## Neurospora crassa NCU01523 (GTP-binding protein ypt3) [F5H8U4]

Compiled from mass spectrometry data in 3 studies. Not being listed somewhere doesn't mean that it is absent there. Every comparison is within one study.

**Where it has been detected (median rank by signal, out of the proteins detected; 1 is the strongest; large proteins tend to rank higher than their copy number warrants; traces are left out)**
• mycelium  rank 740 of 3600 (1 study)
• cultured cells  rank 870 of 3200 (2 studies, 710 to 1000)
• conidia  rank 950 of 3600 (1 study)